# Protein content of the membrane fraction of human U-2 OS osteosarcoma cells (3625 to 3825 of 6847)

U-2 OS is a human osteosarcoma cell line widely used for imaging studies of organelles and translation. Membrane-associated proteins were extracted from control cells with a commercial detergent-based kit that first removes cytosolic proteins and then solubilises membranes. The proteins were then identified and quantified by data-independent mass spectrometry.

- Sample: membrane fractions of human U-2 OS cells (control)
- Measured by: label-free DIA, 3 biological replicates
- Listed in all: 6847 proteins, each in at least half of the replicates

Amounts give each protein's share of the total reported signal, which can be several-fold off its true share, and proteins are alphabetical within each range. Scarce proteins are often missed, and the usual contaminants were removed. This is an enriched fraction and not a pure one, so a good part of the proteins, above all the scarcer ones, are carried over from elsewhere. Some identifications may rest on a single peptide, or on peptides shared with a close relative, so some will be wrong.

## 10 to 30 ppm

| Symbol | Accession | Description | Annotated in |
| --- | --- | --- | --- |
| AASDHPPT | Q9NRN7 | L-aminoadipate-semialdehyde dehydrogenase-phosphopantetheinyl transferase | cytoplasm and cytosol |
| ABCF2 | Q9UG63 | ATP-binding cassette sub-family F member 2 |  |
| ABI1 | Q8IZP0 | Abl interactor 1 | cytoplasm and nucleus |
| ABRACL | Q9P1F3 | Costars family protein ABRACL |  |
| ACACA | Q13085 | Acetyl-CoA carboxylase 1 | cytoplasm and cytosol |
| ACADS | P16219 | Short-chain specific acyl-CoA dehydrogenase, mitochondrial | mitochondrion |
| AFTPH | Q6ULP2 | Aftiphilin | cytoplasm and perinuclear region |
| AHDC1 | Q5TGY3 | Transcription factor Gibbin | nucleus and chromosome |
| AKAP8 | O43823 | A-kinase anchor protein 8 | nucleus and nucleolus |
| ALDH3B1 | P43353 | Aldehyde dehydrogenase family 3 member B1 | cell membrane |
| ALOX5 | P09917 | Polyunsaturated fatty acid 5-lipoxygenase | cytoplasm and nucleus |
| ALPP | P05187 | Alkaline phosphatase, placental type | cell membrane |
| AMACR | Q9UHK6 | Alpha-methylacyl-CoA racemase | peroxisome and mitochondrion |
| ARL6IP1 | Q15041 | ADP-ribosylation factor-like protein 6-interacting protein 1 | endomembrane system and endoplasmic reticulum |
| ARMC7 | Q9H6L4 | Armadillo repeat-containing protein 7 |  |
| ATP11C | Q8NB49 | Phospholipid-transporting ATPase IG | cell membrane and endoplasmic reticulum |
| ATP6V0C | P27449 | V-type proton ATPase 16 kDa proteolipid subunit c | cytoplasmic vesicle and clathrin-coated vesicle membrane |
| B3GAT3 | O94766 | Galactosylgalactosylxylosylprotein 3-beta-glucuronosyltransferase 3 | Golgi |
| BIRC6 | Q9NR09 | Dual E2 ubiquitin-conjugating enzyme/E3 ubiquitin-protein ligase BIRC6 | Golgi and endosome |
| BLOC1S1 | P78537 | Biogenesis of lysosome-related organelles complex 1 subunit 1 | mitochondrion and cytoplasm |
| BLTP3A | Q6BDS2 | Bridge-like lipid transfer protein family member 3A | late endosome |
| BTN3A3 | O00478 | Butyrophilin subfamily 3 member A3 | cell membrane |
| C1GALT1 | Q9NS00 | Glycoprotein-N-acetylgalactosamine 3-beta-galactosyltransferase 1 | membrane |
| C2orf49 | Q9BVC5 | Ashwin | nucleus |
| CARHSP1 | Q9Y2V2 | Calcium-regulated heat-stable protein 1 | cytoplasm and p-body |
| CCDC126 | Q96EE4 | Coiled-coil domain-containing protein 126 | secreted |
| CCNE2 | O96020 | G1/S-specific cyclin-E2 | nucleus |
| CCNY | Q8ND76 | Cyclin-Y | cell membrane and nucleus |
| CD99L2 | Q8TCZ2 | CD99 antigen-like protein 2 | cell membrane and cell junction |
| CENPF | P49454 | Centromere protein F | cytoplasm and perinuclear region |
| CETN2 | P41208 | Centrin-2 | cytoplasm and cytoskeleton |
| CHCHD3 | Q9NX63 | MICOS complex subunit MIC19 | mitochondrion and cytoplasm |
| CHML | P26374 | Rab proteins geranylgeranyltransferase component A 2 | cytoplasm and cytosol |
| CHRAC1 | Q9NRG0 | Chromatin accessibility complex protein 1 | nucleus |
| CKS2 | P33552 | Cyclin-dependent kinases regulatory subunit 2 |  |
| CLGN | O14967 | Calmegin | endoplasmic reticulum |
| CMTR1 | Q8N1G2 | Cap-specific mRNA (nucleoside-2'-O-)-methyltransferase 1 | nucleus |
| COL16A1 | Q07092 | Collagen alpha-1(XVI) chain | secreted and extracellular space |
| COL5A1 | P20908 | Collagen alpha-1(V) chain | secreted and extracellular space |
| COMMD8 | Q9NX08 | COMM domain-containing protein 8 | cytoplasm and nucleus |
| COX15 | Q7KZN9 | Heme A synthase COX15 | mitochondrion |
| CTPS2 | Q9NRF8 | CTP synthase 2 |  |
| CWF19L1 | Q69YN2 | CWF19-like protein 1 |  |
| CYTH3 | O43739 | Cytohesin-3 | cytoplasm and cytosol |
| DDX55 | Q8NHQ9 | ATP-dependent RNA helicase DDX55 | nucleus and nucleoplasm |
| DNASE2 | O00115 | Deoxyribonuclease-2-alpha | lysosome |
| DNM3 | Q9UQ16 | Dynamin-3 | cytoplasm and cytoskeleton |
| DPP3 | Q9NY33 | Dipeptidyl peptidase 3 | cytoplasm and cytosol |
| DRG2 | P55039 | Developmentally-regulated GTP-binding protein 2 | nucleus and cytoplasm |
| DYNC1I2 | Q13409 | Cytoplasmic dynein 1 intermediate chain 2 | cytoplasm and cytoskeleton |
| EIF4E2 | O60573 | Eukaryotic translation initiation factor 4E type 2 | cytoplasm and p-body |
| ELP3 | Q9H9T3 | Elongator complex protein 3 | cytoplasm and nucleus |
| ENG | P17813 | Endoglin | cell membrane |
| ENTPD4 | Q9Y227 | Ectonucleoside triphosphate diphosphohydrolase 4 | cytoplasmic vesicle and autophagosome membrane |
| EXOC3 | O60645 | Exocyst complex component 3 | cytoplasm and perinuclear region |
| FAM171A1 | Q5VUB5 | Protein FAM171A1 | cell membrane |
| FAM210A | Q96ND0 | Protein FAM210A | membrane and mitochondrion |
| FAS | P25445 | Tumor necrosis factor receptor superfamily member 6 | cell membrane and membrane raft |
| FBXO11 | Q86XK2 | F-box only protein 11 | nucleus and chromosome |
| FEZ2 | Q9UHY8 | Fasciculation and elongation protein zeta-2 |  |
| FIBP | O43427 | Acidic fibroblast growth factor intracellular-binding protein | nucleus and endomembrane system |
| FKBP15 | Q5T1M5 | FK506-binding protein 15 | cytoplasm and cell projection |
| FRYL | O94915 | Protein furry homolog-like |  |
| FTL | P02792 | Ferritin light chain | cytoplasmic vesicle and autophagosome |
| GFPT1 | Q06210 | Glutamine--fructose-6-phosphate aminotransferase [isomerizing] 1 |  |
| GIPC2 | Q8TF65 | PDZ domain-containing protein GIPC2 | cytoplasm |
| GLE1 | Q53GS7 | mRNA export factor GLE1 | nucleus and cytoplasm |
| GLT8D1 | Q68CQ7 | Glycosyltransferase 8 domain-containing protein 1 | membrane |
| GNB1L | Q9BYB4 | Guanine nucleotide-binding protein subunit beta-like protein 1 | cytoplasm and nucleus |
| GNG4 | P50150 | Guanine nucleotide-binding protein G(I)/G(S)/G(O) subunit gamma-4 | cell membrane |
| GNG8 | Q9UK08 | Guanine nucleotide-binding protein G(I)/G(S)/G(O) subunit gamma-8 | cell membrane |
| GPATCH4 | Q5T3I0 | G patch domain-containing protein 4 |  |
| GPR156 | Q8NFN8 | Probable G-protein coupled receptor 156 | cell membrane |
| GSK3A | P49840 | Glycogen synthase kinase-3 alpha |  |
| GTF3C5 | Q9Y5Q8 | General transcription factor 3C polypeptide 5 | nucleus |
| HAT1 | O14929 | Histone acetyltransferase type B catalytic subunit | nucleus and mitochondrion |
| HELZ | P42694 | Probable helicase with zinc finger domain | nucleus |
| HIP1 | O00291 | Huntingtin-interacting protein 1 | cytoplasm and nucleus |
| HS2ST1 | Q7LGA3 | Heparan sulfate 2-O-sulfotransferase 1 | Golgi |
| HTATSF1 | O43719 | 17S U2 SnRNP complex component HTATSF1 | nucleus and chromosome |
| HYCC1 | Q9BYI3 | Hyccin | cytoplasm and cytosol |
| INTS10 | Q9NVR2 | Integrator complex subunit 10 | nucleus |
| INTS2 | Q9H0H0 | Integrator complex subunit 2 | nucleus and cytoplasm |
| IRF2BP2 | Q7Z5L9 | Interferon regulatory factor 2-binding protein 2 | cytoplasm and nucleus |
| ISCA1 | Q9BUE6 | Iron-sulfur cluster assembly 1 homolog, mitochondrial | mitochondrion |
| ITM2B | Q9Y287 | Integral membrane protein 2B | Golgi and cell membrane |
| JAM3 | Q9BX67 | Junctional adhesion molecule C | cell membrane and cell junction |
| JUN | P05412 | Transcription factor Jun | nucleus |
| KDM6A | O15550 | Lysine-specific demethylase 6A | nucleus |
| LAMC2 | Q13753 | Laminin subunit gamma-2 | secreted and extracellular space |
| LAMTOR4 | Q0VGL1 | Ragulator complex protein LAMTOR4 | lysosome |
| LRRC40 | Q9H9A6 | Leucine-rich repeat-containing protein 40 |  |
| LYPLA2 | O95372 | Acyl-protein thioesterase 2 | cytoplasm |
| MACO1 | Q8N5G2 | Macoilin | nucleus and cell projection |
| MAD2L1 | Q13257 | Mitotic spindle assembly checkpoint protein MAD2A | nucleus and chromosome |
| MAP1A | P78559 | Microtubule-associated protein 1A | cytoplasm and cytoskeleton |
| MED14 | O60244 | Mediator of RNA polymerase II transcription subunit 14 | nucleus |
| MET | P08581 | Hepatocyte growth factor receptor | membrane and secreted |
| MICALL2 | Q8IY33 | MICAL-like protein 2 | cell membrane and cell junction |
| MORC2 | Q9Y6X9 | ATPase MORC2 | nucleus and cytoplasm |
| MRPS12 | O15235 | Small ribosomal subunit protein uS12m | mitochondrion |
| MSRB3 | Q8IXL7 | Methionine-R-sulfoxide reductase B3 | endoplasmic reticulum and mitochondrion |
| MTFR1 | Q15390 | Mitochondrial fission regulator 1 | mitochondrion |
| MTRES1 | Q9P0P8 | Mitochondrial transcription rescue factor 1 | mitochondrion |
| MYORG | Q6NSJ0 | Myogenesis-regulating glycosidase | nucleus and endoplasmic reticulum |
| MZT2A | Q6P582 | Mitotic-spindle organizing protein 2A | cytoplasm and cytoskeleton |
| NAA10 | P41227 | N-alpha-acetyltransferase 10 | cytoplasm and nucleus |
| NCAPG2 | Q86XI2 | Condensin-2 complex subunit G2 | nucleus |
| NDUFB1 | O75438 | NADH dehydrogenase [ubiquinone] 1 beta subcomplex subunit 1 | mitochondrion |
| NDUFC2 | O95298 | NADH dehydrogenase [ubiquinone] 1 subunit C2 | mitochondrion |
| NECAP1 | Q8NC96 | Adaptin ear-binding coat-associated protein 1 | cytoplasmic vesicle and clathrin-coated vesicle membrane |
| NEK7 | Q8TDX7 | Serine/threonine-protein kinase Nek7 | nucleus and cytoplasm |
| NHLRC2 | Q8NBF2 | NHL repeat-containing protein 2 | cytoplasm and cytosol |
| NHSL3 | Q9P206 | NHS-like protein 3 |  |
| NME4 | O00746 | Nucleoside diphosphate kinase, mitochondrial | mitochondrion |
| NRBF2 | Q96F24 | Nuclear receptor-binding factor 2 | nucleus and cytoplasm |
| NT5C2 | P49902 | Cytosolic purine 5'-nucleotidase | cytoplasm and cytosol |
| NUDCD1 | Q96RS6 | NudC domain-containing protein 1 | cytoplasm and nucleus |
| ORC2 | Q13416 | Origin recognition complex subunit 2 | nucleus |
| OSGEPL1 | Q9H4B0 | tRNA N6-adenosine threonylcarbamoyltransferase, mitochondrial | mitochondrion |
| PAK4 | O96013 | Serine/threonine-protein kinase PAK 4 | cytoplasm |
| PARD6B | Q9BYG5 | Partitioning defective 6 homolog beta | cytoplasm and cell membrane |
| PAWR | Q96IZ0 | PRKC apoptosis WT1 regulator protein | cytoplasm and nucleus |
| PDF | Q9HBH1 | Peptide deformylase, mitochondrial | mitochondrion |
| PGS1 | Q32NB8 | CDP-diacylglycerol--glycerol-3-phosphate 3-phosphatidyltransferase, mitochondrial | mitochondrion |
| PIGG | Q5H8A4 | GPI ethanolamine phosphate transferase 2, catalytic subunit | endoplasmic reticulum |
| PLCB3 | Q01970 | 1-phosphatidylinositol 4,5-bisphosphate phosphodiesterase beta-3 | cytoplasm and membrane |
| PLGRKT | Q9HBL7 | Plasminogen receptor (KT) | cell membrane |
| PLSCR3 | Q9NRY6 | Phospholipid scramblase 3 | mitochondrion and nucleus |
| PMM2 | O15305 | Phosphomannomutase 2 | cytoplasm |
| PMVK | Q15126 | Phosphomevalonate kinase | cytoplasm and cytosol |
| POLR2D | O15514 | DNA-directed RNA polymerase II subunit RPB4 | nucleus |
| POTEE | Q6S8J3 | POTE ankyrin domain family member E |  |
| PPTC7 | Q8NI37 | Protein phosphatase PTC7 homolog | mitochondrion |
| PQBP1 | O60828 | Polyglutamine-binding protein 1 | nucleus and cytoplasmic granule |
| PRKAA1 | Q13131 | 5'-AMP-activated protein kinase catalytic subunit alpha-1 | cytoplasm and nucleus |
| PRPF18 | Q99633 | Pre-mRNA-splicing factor 18 | nucleus |
| PRPF3 | O43395 | U4/U6 small nuclear ribonucleoprotein Prp3 | nucleus |
| PSMB6 | P28072 | Proteasome subunit beta type-6 | cytoplasm and nucleus |
| PSMD5 | Q16401 | 26S proteasome non-ATPase regulatory subunit 5 |  |
| PTPRK | Q15262 | Receptor-type tyrosine-protein phosphatase kappa | cell junction and adherens junction |
| PUM1 | Q14671 | Pumilio homolog 1 | cytoplasm and p-body |
| RAB12 | Q6IQ22 | Ras-related protein Rab-12 | recycling endosome membrane and lysosome |
| RAB33B | Q9H082 | Ras-related protein Rab-33B | Golgi and preautophagosomal structure membrane |
| RAD21 | O60216 | Double-strand-break repair protein rad21 homolog | nucleus and chromosome |
| RAVER2 | Q9HCJ3 | Ribonucleoprotein PTB-binding 2 | nucleus and cytoplasm |
| RBM22 | Q9NW64 | Pre-mRNA-splicing factor RBM22 | nucleus and cytoplasm |
| REPS1 | Q96D71 | RalBP1-associated Eps domain-containing protein 1 | membrane and clathrin-coated pit |
| REXO4 | Q9GZR2 | RNA exonuclease 4 | nucleus and nucleolus |
| RIMS1 | Q86UR5 | Regulating synaptic membrane exocytosis protein 1 | cell membrane and synapse |
| RPUSD4 | Q96CM3 | Pseudouridylate synthase RPUSD4, mitochondrial | mitochondrion and nucleus |
| RTN1 | Q16799 | Reticulon-1 | endoplasmic reticulum and Golgi |
| RUFY1 | Q96T51 | RUN and FYVE domain-containing protein 1 | early endosome membrane |
| SEC23IP | Q9Y6Y8 | SEC23-interacting protein | cytoplasmic vesicle and copii-coated vesicle membrane |
| SEL1L3 | Q68CR1 | Protein sel-1 homolog 3 | membrane |
| SH3BP4 | Q9P0V3 | SH3 domain-binding protein 4 | membrane and clathrin-coated pit |
| SIPA1L1 | O43166 | Signal-induced proliferation-associated 1-like protein 1 | cytoplasm and cytoskeleton |
| SLC25A52/SLC25A51 | Q3SY17 | Mitochondrial nicotinamide adenine dinucleotide transporter SLC25A52 | mitochondrion |
| SLC36A4 | Q6YBV0 | Neutral amino acid uniporter 4 | lysosome |
| SMAD1 | Q15797 | Mothers against decapentaplegic homolog 1 | cytoplasm and nucleus |
| SMAP2 | Q8WU79 | Stromal membrane-associated protein 2 | cytoplasm |
| SMARCB1 | Q12824 | SWI/SNF-related matrix-associated actin-dependent regulator of chromatin subfamily B member 1 | nucleus |
| SMARCD2 | Q92925 | SWI/SNF-related matrix-associated actin-dependent regulator of chromatin subfamily D member 2 | nucleus |
| SMDT1 | Q9H4I9 | Essential MCU regulator, mitochondrial | mitochondrion |
| SNX18 | Q96RF0 | Sorting nexin-18 | endomembrane system and endosome membrane |
| SPEN | Q96T58 | Msx2-interacting protein | nucleus |
| STIM2 | Q9P246 | Stromal interaction molecule 2 | endoplasmic reticulum |
| STK25 | O00506 | Serine/threonine-protein kinase 25 | cytoplasm and Golgi |
| STX10 | O60499 | Syntaxin-10 | Golgi |
| SYTL1 | Q8IYJ3 | Synaptotagmin-like protein 1 | cell membrane |
| TBC1D9B | Q66K14 | TBC1 domain family member 9B | membrane |
| THUMPD1 | Q9NXG2 | THUMP domain-containing protein 1 |  |
| TIMP2 | P16035 | Metalloproteinase inhibitor 2 | secreted |
| TMEM184B | Q9Y519 | Transmembrane protein 184B | membrane |
| TMEM223 | A0PJW6 | Transmembrane protein 223 | mitochondrion |
| TMEM63B | Q5T3F8 | Mechanosensitive cation channel TMEM63B | cell membrane and endoplasmic reticulum |
| TMLHE | Q9NVH6 | Trimethyllysine dioxygenase, mitochondrial | mitochondrion |
| TOR3A | Q9H497 | Torsin-3A | cytoplasm and endoplasmic reticulum |
| TP53I11 | O14683 | Tumor protein p53-inducible protein 11 | membrane |
| TRIAP1 | O43715 | TP53-regulated inhibitor of apoptosis 1 | mitochondrion |
| TRIM59 | Q8IWR1 | Tripartite motif-containing protein 59 | endoplasmic reticulum |
| TRIP13 | Q15645 | Pachytene checkpoint protein 2 homolog |  |
| TSG101 | Q99816 | Tumor susceptibility gene 101 protein | cytoplasm and early endosome membrane |
| TSPYL5 | Q86VY4 | Testis-specific Y-encoded-like protein 5 |  |
| TUSC3 | Q13454 | Dolichyl-diphosphooligosaccharide--protein glycosyltransferase subunit TUSC3 | endoplasmic reticulum |
| TXNDC9 | O14530 | Thioredoxin domain-containing protein 9 | cytoplasm and nucleus |
| TXNL4A | P83876 | Thioredoxin-like protein 4A | nucleus |
| UBE2A | P49459 | Ubiquitin-conjugating enzyme E2 A | late endosome and lysosome |
| UBE2C | O00762 | Ubiquitin-conjugating enzyme E2 C |  |
| UBE2S | Q16763 | Ubiquitin-conjugating enzyme E2 S |  |
| UGT8 | Q16880 | 2-hydroxyacylsphingosine 1-beta-galactosyltransferase | membrane and endoplasmic reticulum |
| UIMC1 | Q96RL1 | BRCA1-A complex subunit RAP80 | nucleus |
| UVSSA | Q2YD98 | UV-stimulated scaffold protein A | chromosome |
| VIPAS39 | Q9H9C1 | Spermatogenesis-defective protein 39 homolog | cytoplasm and cytoplasmic vesicle |
| VKORC1 | Q9BQB6 | Vitamin K epoxide reductase complex subunit 1 | endoplasmic reticulum |
| VMA22 | Q96NT0 | Vacuolar ATPase assembly protein VMA22 | endosome and lysosome |
| VPS26C | O14972 | Vacuolar protein sorting-associated protein 26C | endosome |
| VPS4B | O75351 | Vacuolar protein sorting-associated protein 4B | late endosome membrane |
| YRDC | Q86U90 | Threonylcarbamoyl-AMP synthase | cytoplasm and mitochondrion |
| YTHDF2 | Q9Y5A9 | YTH domain-containing family protein 2 | cytoplasm and cytosol |
| ZCCHC8 | Q6NZY4 | Zinc finger CCHC domain-containing protein 8 | nucleus and nucleoplasm |